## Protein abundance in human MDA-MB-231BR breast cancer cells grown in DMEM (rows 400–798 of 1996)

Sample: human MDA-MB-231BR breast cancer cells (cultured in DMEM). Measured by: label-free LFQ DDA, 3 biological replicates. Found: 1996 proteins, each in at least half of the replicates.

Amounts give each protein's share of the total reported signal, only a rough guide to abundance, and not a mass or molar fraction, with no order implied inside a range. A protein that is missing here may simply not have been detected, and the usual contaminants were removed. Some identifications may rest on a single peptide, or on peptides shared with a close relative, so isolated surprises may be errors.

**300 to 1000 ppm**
• ACAT1 (Acetyl-CoA acetyltransferase, mitochondrial)
• ACIN1 (Apoptotic chromatin condensation inducer in the nucleus)
• ACP1 (Low molecular weight phosphotyrosine protein phosphatase)
• API5 (Apoptosis inhibitor 5)
• ATP5I
• BANF1 (Barrier-to-autointegration factor)
• BCCIP (BRCA2 and CDKN1A-interacting protein)
• C7orf50
• CACYBP (Calcyclin-binding protein)
• CAP1 (Adenylyl cyclase-associated protein 1)
• CAPZA1 (F-actin-capping protein subunit alpha-1)
• CBX5 (Chromobox protein homolog 5)
• CCT5 (T-complex protein 1 subunit epsilon)
• CD3EAP
• CHERP (Calcium homeostasis endoplasmic reticulum protein)
• CIAO1 (Probable cytosolic iron-sulfur protein assembly protein CIAO1)
• COX5A (Cytochrome c oxidase subunit 5A, mitochondrial)
• CTNNA1 (Catenin alpha-1)
• DCTN2 (Dynactin subunit 2)
• DDX17 (Probable ATP-dependent RNA helicase DDX17)
• DFFA (DNA fragmentation factor subunit alpha)
• DR1 (Protein Dr1)
• DYNLRB1 (Dynein light chain roadblock-type 1)
• EEF2 (Elongation factor 2)
• EHD1 (EH domain-containing protein 1)
• EIF3B (Eukaryotic translation initiation factor 3 subunit B)
• EIF5B (Eukaryotic translation initiation factor 5B)
• EPB41L2 (Band 4.1-like protein 2)
• EPS15L1 (Epidermal growth factor receptor substrate 15-like 1)
• FAM49B
• FAM96B
• FH (Fumarate hydratase, mitochondrial)
• FXR1 (RNA-binding protein FXR1)
• GDI2 (Rab GDP dissociation inhibitor beta)
• GLRX5 (Glutaredoxin-related protein 5, mitochondrial)
• GNG12 (Guanine nucleotide-binding protein G(I)/G(S)/G(O) subunit gamma-12)
• GORASP2 (Golgi reassembly-stacking protein 2)
• GRB2 (Growth factor receptor-bound protein 2)
• HDLBP (Vigilin)
• HINT1 (Adenosine 5'-monophosphoramidase HINT1)
• HSPB1 (Heat shock protein beta-1)
• IKBIP (Inhibitor of nuclear factor kappa-B kinase-interacting protein)
• IQGAP1 (Ras GTPase-activating-like protein IQGAP1)
• KIF5B (Kinesin-1 heavy chain)
• LAMP1 (Lysosome-associated membrane glycoprotein 1)
• MATR3 (Matrin-3)
• MKI67 (Proliferation marker protein Ki-67)
• MXRA7 (Matrix-remodeling-associated protein 7)
• NAP1L4 (Nucleosome assembly protein 1-like 4)
• NEDD8 (Ubiquitin-like protein NEDD8)
• NFU1 (NFU1 iron-sulfur cluster scaffold homolog, mitochondrial)
• NPM3 (Nucleoplasmin-3)
• OTUB1 (Ubiquitin thioesterase OTUB1)
• OXSR1 (Serine/threonine-protein kinase OSR1)
• PARP1 (Poly [ADP-ribose] polymerase 1)
• PGRMC1 (Membrane-associated progesterone receptor component 1)
• PLOD2 (Procollagen-lysine,2-oxoglutarate 5-dioxygenase 2)
• PODXL (Podocalyxin)
• RAB6A (Ras-related protein Rab-6A)
• RAC2 (Ras-related C3 botulinum toxin substrate 2)
• RANBP3 (Ran-binding protein 3)
• RPS12 (Small ribosomal subunit protein eS12)
• RPS21 (Small ribosomal subunit protein eS21)
• RPS3 (Small ribosomal subunit protein uS3)
• RUVBL2 (RuvB-like 2)
• SCRN1 (Secernin-1)
• SETD7 (Histone-lysine N-methyltransferase SETD7)
• SF3A3 (Splicing factor 3A subunit 3)
• SFPQ (Splicing factor, proline- and glutamine-rich)
• SLC1A5 (Neutral amino acid transporter B(0))
• SMS (Spermine synthase)
• SNRPA1 (U2 small nuclear ribonucleoprotein A')
• SPANXB1 (Sperm protein associated with the nucleus on the X chromosome B1)
• SQSTM1 (Sequestosome-1)
• SSBP1 (Single-stranded DNA-binding protein, mitochondrial)
• SSRP1 (FACT complex subunit SSRP1)
• SYCP1 (Synaptonemal complex protein 1)
• TAF15 (TATA-binding protein-associated factor 2N)
• TAX1BP3 (Tax1-binding protein 3)
• TCP1 (T-complex protein 1 subunit alpha)
• TLN1 (Talin-1)
• TTC1 (Tetratricopeptide repeat protein 1)
• TXLNA (Alpha-taxilin)
• TXNL1 (Thioredoxin-like protein 1)
• U2AF2 (Splicing factor U2AF 65 kDa subunit)
• UBA1 (Ubiquitin-like modifier-activating enzyme 1)
• UBAP2L (Ubiquitin-associated protein 2-like)
• UBXN1 (UBX domain-containing protein 1)
• XRCC6 (X-ray repair cross-complementing protein 6)
• YAP1 (Transcriptional coactivator YAP1)
• ZC3H15 (Zinc finger CCCH domain-containing protein 15)

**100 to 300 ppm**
• AARS
• ACAT2 (Acetyl-CoA acetyltransferase, cytosolic)
• ACBD3 (Golgi resident protein GCP60)
• ACO2 (Aconitate hydratase, mitochondrial)
• ACTL6A (Actin-like protein 6A)
• ACTR3 (Actin-related protein 3)
• ACYP1 (Acylphosphatase-1)
• AGFG1 (Arf-GAP domain and FG repeat-containing protein 1)
• AHCY (Adenosylhomocysteinase)
• AIMP1 (Aminoacyl tRNA synthase complex-interacting multifunctional protein 1)
• AIP (AH receptor-interacting protein)
• AK2 (Adenylate kinase 2, mitochondrial)
• AKAP12 (A-kinase anchor protein 12)
• ALDH7A1 (Alpha-aminoadipic semialdehyde dehydrogenase)
• AMY2B (Alpha-amylase 2B)
• ANXA11 (Annexin A11)
• APEX1 (DNA repair nuclease/redox regulator APEX1)
• APRT (Adenine phosphoribosyltransferase)
• ARPP19 (cAMP-regulated phosphoprotein 19)
• ATIC (Bifunctional purine biosynthesis protein ATIC)
• ATOX1 (Copper transport protein ATOX1)
• ATP1B3 (Sodium/potassium-transporting ATPase subunit beta-3)
• ATP5D
• ATP5H
• ATXN10 (Ataxin-10)
• AXL (Tyrosine-protein kinase receptor UFO)
• BABAM1 (BRISC and BRCA1-A complex member 1)
• BAG3 (BAG family molecular chaperone regulator 3)
• BCAR1 (Breast cancer anti-estrogen resistance protein 1)
• BCLAF1 (Bcl-2-associated transcription factor 1)
• BICD2 (Protein bicaudal D homolog 2)
• BOLA2 (BolA-like protein 2)
• BSG (Basigin)
• C11orf98 (Uncharacterized protein C11orf98)
• C12orf10
• C12orf57 (Protein C10)
• C19orf43
• CALB2 (Calretinin)
• CAPNS1 (Calpain small subunit 1)
• CAPZB (F-actin-capping protein subunit beta)
• CASK (Peripheral plasma membrane protein CASK)
• CASP12 (Inactive caspase-12)
• CBFB (Core-binding factor subunit beta)
• CBR1 (Carbonyl reductase [NADPH] 1)
• CCAR2 (Cell cycle and apoptosis regulator protein 2)
• CCDC124 (Coiled-coil domain-containing protein 124)
• CCDC50 (Coiled-coil domain-containing protein 50)
• CCT4 (T-complex protein 1 subunit delta)
• CCT6A (T-complex protein 1 subunit zeta)
• CD2BP2 (CD2 antigen cytoplasmic tail-binding protein 2)
• CD58 (Lymphocyte function-associated antigen 3)
• CD59 (CD59 glycoprotein)
• CFDP1 (Craniofacial development protein 1)
• CHMP4B (Charged multivesicular body protein 4b)
• CHURC1 (Protein Churchill)
• CKB (Creatine kinase B-type)
• CLGN (Calmegin)
• CLIP1 (CAP-Gly domain-containing linker protein 1)
• CLTB (Clathrin light chain B)
• CLTC (Clathrin heavy chain 1)
• CNDP2 (Cytosolic non-specific dipeptidase)
• CNN3 (Calponin-3)
• CNPY2 (Protein canopy homolog 2)
• COA6 (Cytochrome c oxidase assembly factor 6 homolog)
• COPE (Coatomer subunit epsilon)
• CORO1C (Coronin-1C)
• COX7A2 (Cytochrome c oxidase subunit 7A2, mitochondrial)
• CPNE1 (Copine-1)
• CRK (Adapter molecule crk)
• CSNK2B (Casein kinase II subunit beta)
• CST1 (Cystatin-SN)
• CSTF2 (Cleavage stimulation factor subunit 2)
• CSTF2T (Cleavage stimulation factor subunit 2 tau variant)
• CUTA (Protein CutA)
• CYR61
• DCTPP1 (dCTP pyrophosphatase 1)
• DDX21 (Nucleolar RNA helicase 2)
• DDX39A (ATP-dependent RNA helicase DDX39A)
• DDX39B (Spliceosome RNA helicase DDX39B)
• DDX5 (Probable ATP-dependent RNA helicase DDX5)
• DENR (Density-regulated protein)
• DHX9 (ATP-dependent RNA helicase A)
• DIABLO (Diablo IAP-binding mitochondrial protein)
• DMBT1 (Scavenger receptor cysteine-rich domain-containing protein DMBT1)
• DNAJB11 (DnaJ homolog subfamily B member 11)
• DNAJB3 (DnaJ homolog subfamily B member 3)
• DNAJC8 (DnaJ homolog subfamily C member 8)
• DNAJC9 (DnaJ homolog subfamily C member 9)
• DPYSL2 (Dihydropyrimidinase-related protein 2)
• ECH1 (Delta(3,5)-Delta(2,4)-dienoyl-CoA isomerase, mitochondrial)
• EEA1 (Early endosome antigen 1)
• EFHD2 (EF-hand domain-containing protein D2)
• EGFR (Epidermal growth factor receptor)
• EIF2S1 (Eukaryotic translation initiation factor 2 subunit 1)
• EIF3C (Eukaryotic translation initiation factor 3 subunit C)
• EIF3D (Eukaryotic translation initiation factor 3 subunit D)
• EIF4B (Eukaryotic translation initiation factor 4B)
• EIF4E (Eukaryotic translation initiation factor 4E)
• EIF5 (Eukaryotic translation initiation factor 5)
• ENG (Endoglin)
• ENOPH1 (Enolase-phosphatase E1)
• ERP44 (Endoplasmic reticulum resident protein 44)
• F3 (Tissue factor)
• FAM107B (Protein FAM107B)
• FAM136A (Protein FAM136A)
• FDPS (Farnesyl pyrophosphate synthase)
• FEN1 (Flap endonuclease 1)
• FIP1L1 (Pre-mRNA 3'-end-processing factor FIP1)
• FKBP10 (Peptidyl-prolyl cis-trans isomerase FKBP10)
• FKBP2 (Peptidyl-prolyl cis-trans isomerase FKBP2)
• FKBP4 (Peptidyl-prolyl cis-trans isomerase FKBP4)
• FTSJ3 (pre-rRNA 2'-O-ribose RNA methyltransferase FTSJ3)
• FUBP1 (Far upstream element-binding protein 1)
• FXN (Frataxin, mitochondrial)
• GANAB (Neutral alpha-glucosidase AB)
• GLRX (Glutaredoxin-1)
• GNB2L1
• GOLIM4 (Golgi integral membrane protein 4)
• GOT2 (Aspartate aminotransferase, mitochondrial)
• GPHN (Gephyrin)
• GPI (Glucose-6-phosphate isomerase)
• GRHPR (Glyoxylate reductase/hydroxypyruvate reductase)
• GRSF1 (G-rich sequence factor 1)
• GSS (Glutathione synthetase)
• GTF2F1 (General transcription factor IIF subunit 1)
• HCLS1 (Hematopoietic lineage cell-specific protein)
• HEBP2 (Heme-binding protein 2)
• HLA-A (HLA class I histocompatibility antigen, A alpha chain)
• HNRNPA0 (Heterogeneous nuclear ribonucleoprotein A0)
• HNRNPUL1 (Heterogeneous nuclear ribonucleoprotein U-like protein 1)
• HNRNPUL2 (Heterogeneous nuclear ribonucleoprotein U-like protein 2)
• HPRT1 (Hypoxanthine-guanine phosphoribosyltransferase)
• IDH3A (Isocitrate dehydrogenase [NAD] subunit alpha, mitochondrial)
• IGF2BP2 (Insulin-like growth factor 2 mRNA-binding protein 2)
• IL18 (Interleukin-18)
• IPO7 (Importin-7)
• IST1 (IST1 homolog)
• ITGA3 (Integrin alpha-3)
• ITGA5 (Integrin alpha-5)
• KATNAL2 (Katanin p60 ATPase-containing subunit A-like 2)
• KPNA2 (Importin subunit alpha-1)
• KPNA6 (Importin subunit alpha-7)
• KRI1 (Protein KRI1 homolog)
• LARP1 (La-related protein 1)
• LMNB2 (Lamin-B2)
• LMO7 (LIM domain only protein 7)
• LPP (Lipoma-preferred partner)
• LPXN (Leupaxin)
• LSM14A (Protein LSM14 homolog A)
• LSM8 (U6 snRNA-associated Sm-like protein LSm8)
• MAT2A (S-adenosylmethionine synthase isoform type-2)
• MCM3 (DNA replication licensing factor MCM3)
• MCMBP (Mini-chromosome maintenance complex-binding protein)
• MESDC2
• METAP2 (Methionine aminopeptidase 2)
• MIEN1 (Migration and invasion enhancer 1)
• MTDH (Protein LYRIC)
• MTPN (Myotrophin)
• MYH10 (Myosin-10)
• NAPA (Alpha-soluble NSF attachment protein)
• NDUFA4 (Cytochrome c oxidase subunit NDUFA4)
• NDUFAB1 (Acyl carrier protein, mitochondrial)
• NENF (Neudesin)
• NIFK (MKI67 FHA domain-interacting nucleolar phosphoprotein)
• NNMT (Nicotinamide N-methyltransferase)
• NONO (Non-POU domain-containing octamer-binding protein)
• NUCB1 (Nucleobindin-1)
• NUCB2 (Nucleobindin-2)
• NUDCD2 (NudC domain-containing protein 2)
• NUMA1 (Nuclear mitotic apparatus protein 1)
• NUTF2 (Nuclear transport factor 2)
• OGFR (Opioid growth factor receptor)
• OTUD6B (Deubiquitinase OTUD6B)
• PA2G4 (Proliferation-associated protein 2G4)
• PAICS (Bifunctional phosphoribosylaminoimidazole carboxylase/phosphoribosylaminoimidazole succinocarboxamide synthetase)
• PARVA (Alpha-parvin)
• PCMT1 (Protein-L-isoaspartate(D-aspartate) O-methyltransferase)
• PDCD4 (Programmed cell death protein 4)
• PDCD6IP (Programmed cell death 6-interacting protein)
• PDIA4 (Protein disulfide-isomerase A4)
• PDLIM5 (PDZ and LIM domain protein 5)
• PEG10 (Retrotransposon-derived protein PEG10)
• PEX19 (Peroxisomal biogenesis factor 19)
• PFAS (Phosphoribosylformylglycinamidine synthase)
• PFDN1 (Prefoldin subunit 1)
• PGD (6-phosphogluconate dehydrogenase, decarboxylating)
• PGM1 (Phosphoglucomutase-1)
• PGRMC2 (Membrane-associated progesterone receptor component 2)
• PHGDH (D-3-phosphoglycerate dehydrogenase)
• PHPT1 (14 kDa phosphohistidine phosphatase)
• PIN1 (Peptidyl-prolyl cis-trans isomerase NIMA-interacting 1)
• POLR1C (DNA-directed RNA polymerases I and III subunit RPAC1)
• PPM1A (Protein phosphatase 1A)
• PPP1R2P3
• PPP2R1A (Serine/threonine-protein phosphatase 2A 65 kDa regulatory subunit A alpha isoform)
• PPP4R2 (Serine/threonine-protein phosphatase 4 regulatory subunit 2)
• PPP6R3 (Serine/threonine-protein phosphatase 6 regulatory subunit 3)
• PPT1 (Palmitoyl-protein thioesterase 1)
• PRDX4 (Peroxiredoxin-4)
• PSIP1 (PC4 and SFRS1-interacting protein)
• PSMA3 (Proteasome subunit alpha type-3)
• PSMA7 (Proteasome subunit alpha type-7)
• PSMB6 (Proteasome subunit beta type-6)
• PSMC1 (26S proteasome regulatory subunit 4)
• PSMC2 (26S proteasome regulatory subunit 7)
• PSMC3 (26S proteasome regulatory subunit 6A)
• PSMD1 (26S proteasome non-ATPase regulatory subunit 1)
• PSMD11 (26S proteasome non-ATPase regulatory subunit 11)
• PSMD4 (26S proteasome non-ATPase regulatory subunit 4)
• PSPC1 (Paraspeckle component 1)
• PTBP1 (Polypyrimidine tract-binding protein 1)
• PUF60 (Poly(U)-binding-splicing factor PUF60)
• PXN (Paxillin)
• RAB1B (Ras-related protein Rab-1B)
• RAB7A (Ras-related protein Rab-7a)
• RAD23B (UV excision repair protein RAD23 homolog B)
• RAP1B (Ras-related protein Rap-1b)
• RAP1GDS1 (Rap1 GTPase-GDP dissociation stimulator 1)
• RBBP7 (Histone-binding protein RBBP7)
• RBM33 (RNA-binding protein 33)
• RBM39 (RNA-binding protein 39)
• RBM4 (RNA-binding protein 4)
• RNF181 (E3 ubiquitin-protein ligase RNF181)
• RNF7 (RING-box protein 2)
• RNPS1 (RNA-binding protein with serine-rich domain 1)
• RPL10A (Large ribosomal subunit protein uL1)
• RPL19 (Large ribosomal subunit protein eL19)
• RPL36 (Large ribosomal subunit protein eL36)
• RPRD1B (Regulation of nuclear pre-mRNA domain-containing protein 1B)
• RPS15A (Small ribosomal subunit protein uS8)
• RPS17 (Small ribosomal subunit protein eS17)
• RPS18 (Small ribosomal subunit protein uS13)
• RPS3A (Small ribosomal subunit protein eS1)
• RTN3 (Reticulon-3)
• RUVBL1 (RuvB-like 1)
• RWDD1 (RWD domain-containing protein 1)
• S100A10 (Protein S100-A10)
• S100A13 (Protein S100-A13)
• S100A8 (Protein S100-A8)
• SAFB2 (Scaffold attachment factor B2)
• SAP30BP (SAP30-binding protein)
• SART1 (U4/U6.U5 tri-snRNP-associated protein 1)
• SART3 (Spliceosome associated factor 3, U4/U6 recycling protein)
• SCAF4 (SR-related and CTD-associated factor 4)
• SEPHS1 (Selenide, water dikinase 1)
• SEPTIN11 (Septin-11)
• SEPTIN9 (Septin-9)
• SF1 (Splicing factor 1)
• SF3A1 (Splicing factor 3A subunit 1)
• SGTA (Small glutamine-rich tetratricopeptide repeat-containing protein alpha)
• SLC25A24 (Mitochondrial adenyl nucleotide antiporter SLC25A24)
• SLC25A3 (Solute carrier family 25 member 3)
• SLC9A3R2
• SLK (STE20-like serine/threonine-protein kinase)
• SNRPD3 (Small nuclear ribonucleoprotein Sm D3)
• SRP9 (Signal recognition particle 9 kDa protein)
• SRRM2 (Serine/arginine repetitive matrix protein 2)
• SRSF10 (Serine/arginine-rich splicing factor 10)
• SSR1 (Translocon-associated protein subunit alpha)
• STAU1 (Double-stranded RNA-binding protein Staufen homolog 1)
• STOML2 (Stomatin-like protein 2, mitochondrial)
• STRAP (Serine-threonine kinase receptor-associated protein)
• STX7 (Syntaxin-7)
• SUCLG2 (Succinate--CoA ligase [GDP-forming] subunit beta, mitochondrial)
• SUMF1 (Formylglycine-generating enzyme)
• TAGLN2 (Transgelin-2)
• TALDO1 (Transaldolase)
• TARDBP (TAR DNA-binding protein 43)
• TBL1XR1 (F-box-like/WD repeat-containing protein TBL1XR1)
• TCOF1 (Treacle protein)
• TFG (Protein TFG)
• TIMM8B (Mitochondrial import inner membrane translocase subunit Tim8 B)
• TMOD3 (Tropomodulin-3)
• TNKS1BP1 (182 kDa tankyrase-1-binding protein)
• TNPO1 (Transportin-1)
• TOMM20 (Mitochondrial import receptor subunit TOM20 homolog)
• TOMM34 (Mitochondrial import receptor subunit TOM34)
• TOMM70A
• TOR1AIP1 (Torsin-1A-interacting protein 1)
• TP53BP1 (TP53-binding protein 1)
• TPD52 (Tumor protein D52)
• TPM1 (Tropomyosin alpha-1 chain)
• TRMT112 (Multifunctional methyltransferase subunit TRM112-like protein)
• TUBB6 (Tubulin beta-6 chain)
• TUFM (Elongation factor Tu, mitochondrial)
• UBE2H (Ubiquitin-conjugating enzyme E2 H)
• UBE2K (Ubiquitin-conjugating enzyme E2 K)
• UBE2M (NEDD8-conjugating enzyme Ubc12)
• UBR7 (Putative E3 ubiquitin-protein ligase UBR7)
• UCHL5 (Ubiquitin carboxyl-terminal hydrolase isozyme L5)
• UQCRC1 (Cytochrome b-c1 complex subunit 1, mitochondrial)
• UQCRH (Cytochrome b-c1 complex subunit 6, mitochondrial)
• USMG5
• USO1 (General vesicular transport factor p115)
• USP14 (Ubiquitin carboxyl-terminal hydrolase 14)
• VAMP3 (Vesicle-associated membrane protein 3)
• VAPA (Vesicle-associated membrane protein-associated protein A)
• VDAC2 (Non-selective voltage-gated ion channel VDAC2)
• WDR77 (Methylosome protein WDR77)
• WIBG
• XRCC5 (X-ray repair cross-complementing protein 5)
• YARS
• ZC3H18 (Zinc finger CCCH domain-containing protein 18)
• ZFAND6 (AN1-type zinc finger protein 6)
• ZFP91 (E3 ubiquitin-protein ligase ZFP91)
• ZNF185 (Zinc finger protein 185)
• ZNF428 (Zinc finger protein 428)
• ZYX (Zyxin)